BT_1979 (Meso-diaminopimelate D-dehydrogenase (DAPDH) (Meso-DAP dehydrogenase) (EC 1.4.1.16)), Bacteroides thetaiotaomicron [Q8A6A6]

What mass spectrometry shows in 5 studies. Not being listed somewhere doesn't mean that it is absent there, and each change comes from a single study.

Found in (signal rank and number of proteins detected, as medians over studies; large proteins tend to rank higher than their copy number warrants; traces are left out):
• cultured cells | #76 of 1900 (4 studies, 72 to 150)
• cultured cells (Bacteroides thetaiotaomicron with Agathobacter rectalis) | #81 of 2000 (1 study)

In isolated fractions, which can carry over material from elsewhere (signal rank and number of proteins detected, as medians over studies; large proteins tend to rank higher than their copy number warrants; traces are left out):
• cultured cells, membranes | #540 of 3200 (1 study)

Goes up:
• whole cells of Bacteroides thetaiotaomicron VPI-5482; BT1221 (G6PDH) deletion vs wild type: 3.3-fold (n=6)

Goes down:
• Bacteroides thetaiotaomicron VPI-5482 cultures in minimal medium; egg-white protein vs glucose as sole carbon source: 1.7-fold (n=3)
• Bacteroides thetaiotaomicron VPI-5482 cultures in minimal medium; mucin vs glucose as sole carbon source: 1.8-fold (n=3)
• Bacteroides thetaiotaomicron VPI-5482 cultures in minimal medium; soy protein vs glucose as sole carbon source: 1.5-fold (n=3)